## Arabidopsis thaliana CHLI1, Magnesium-chelatase subunit ChlI-1, chloroplastic

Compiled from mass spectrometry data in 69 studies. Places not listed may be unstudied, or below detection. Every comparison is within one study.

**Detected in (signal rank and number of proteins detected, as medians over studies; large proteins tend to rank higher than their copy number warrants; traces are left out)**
- rosette; rank 120 of 2500 (5 studies, 52 to 270)
- whole plant; rank 180 of 4600 (5 studies, 120 to 610)
- seedling; rank 220 of 3800 (20 studies, middle half 120 to 240)
- shoot; rank 290 of 4100 (6 studies, 130 to 1100)
- leaf; rank 240 of 2300 (16 studies, middle half 150 to 350)
- seedling (Arabidopsis thaliana with Actinacidiphila cocklensis); rank 250 of 2400 (1 study)
- seedling (Arabidopsis thaliana with Actinacidiphila bryophytorum); rank 270 of 2400 (1 study)
- leaf epidermis (Arabidopsis thaliana with Fusarium graminearum); rank 510 of 3600 (1 study)
- leaf epidermis; rank 570 of 3700 (1 study)
- cell suspension culture; rank 940 of 4800 (1 study)
- root; rank 3200 of 7100 (4 studies, 2800 to 4000)
- seed; rank 2700 of 4600 (2 studies, 1000 to 4500)
- cultured cells; rank 3000 of 4700 (2 studies, 1500 to 4500)

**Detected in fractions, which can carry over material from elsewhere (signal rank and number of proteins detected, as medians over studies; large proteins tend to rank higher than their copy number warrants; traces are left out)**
- seedling, heat-stable proteome; rank 37 of 650 (1 study)
- chloroplasts; rank 270 of 3700 (1 study)
- cotyledon, soluble fraction; rank 200 of 1800 (1 study)
- hypocotyl, cytosol; rank 210 of 1700 (1 study)
- shoot, thylakoids; rank 330 of 2600 (1 study)
- leaf, chloroplasts; rank 240 of 1400 (1 study)
- leaf nuclei, nuclear extract; rank 270 of 1600 (1 study)
- cell suspension culture, soluble fraction; rank 620 of 6000 (1 study)
- leaf, thylakoid membranes; rank 400 of 2000 (1 study)
- leaf, membranes; rank 510 of 2600 (1 study)

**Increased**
- endogenous peptides extracted from leaves of 6-week-old Arabidopsis thaliana plants; top1top2 double knockout vs wild type Col-0: 4.6-fold (n=3)
- seeds of Arabidopsis thaliana Col-0; 48 h vs 26 h after imbibition: 11-fold (n=3)
- seeds of Arabidopsis thaliana Col-0; 72 h vs 48 h after imbibition: 5.5-fold (n=3)
- seeds of Arabidopsis thaliana accession Col-0; imbibed (48 h) vs after-ripened seeds, monosomal fraction: 4.6-fold (n=3)
- whole seedlings of Arabidopsis thaliana Col-0 grown 3 days in the dark; 24 h white light vs 0 h (etiolated): 2.9-fold (n=3)
- whole seedlings of Arabidopsis thaliana Col-0 grown 3 days in the dark; 48 h white light vs 0 h (etiolated): 4-fold (n=3)
- whole seedlings of Arabidopsis thaliana Col-0 grown 3 days in the dark; 72 h white light vs 0 h (etiolated): 5.6-fold (n=3)
- whole seedlings of Arabidopsis thaliana Col-0 grown 3 days in the dark; 96 h white light vs 0 h (etiolated): 6.2-fold (n=3)
- Arabidopsis thaliana cell suspension cultures; light-grown vs dark-grown: 2.3-fold (n=4)

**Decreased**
- rosette leaves of hydroponically grown Arabidopsis thaliana Col-0 plants; iron deficiency vs control: 1.5-fold (n=4)
- leaves of 4-week-old Arabidopsis thaliana Col-0 plants; heat stress (42 °C, 2 h) vs untreated: 2.4-fold (n=3)
- seeds of Arabidopsis thaliana accession Cvi-0 vs seeds of Arabidopsis thaliana accession Col-0; Cvi-0 vs Col-0, imbibed seeds, monosomal fraction: 6.4-fold (n=3)
- seedlings of Arabidopsis thaliana Col-0; 150 mM NaCl for 2 days vs untreated, in Col-0: 2.4-fold (n=3)
- seedlings of Arabidopsis thaliana bes1-D mutant; 150 mM NaCl for 2 days vs untreated, in bes1-D: 2.4-fold (n=3)
- 6-day-old Arabidopsis thaliana Col-0 seedlings; lincomycin vs untreated, in Col-0: 3.9-fold (n=3)
- 6-day-old Arabidopsis thaliana gun1-102 mutant seedlings; lincomycin vs untreated, in gun1-102 mutant: 4.1-fold (n=3)
- whole Arabidopsis thaliana plants; var1-1 mutant vs wild type, under cold stress at 12 °C: 1.8-fold (n=3)
- Arabidopsis thaliana Col-0 plants; carbon starvation vs control with carbon: 2.6-fold (n=4)
- Arabidopsis thaliana Col-0 plants; nitrogen starvation vs control with nitrogen: 3-fold (n=4)
- Arabidopsis thaliana plants; carbon starvation vs control with carbon, in atg5 knockout: 4.9-fold (n=4)
- Arabidopsis thaliana plants; nitrogen starvation vs control with nitrogen, in atg5 knockout: 5.3-fold (n=4); this study has 4 more such comparisons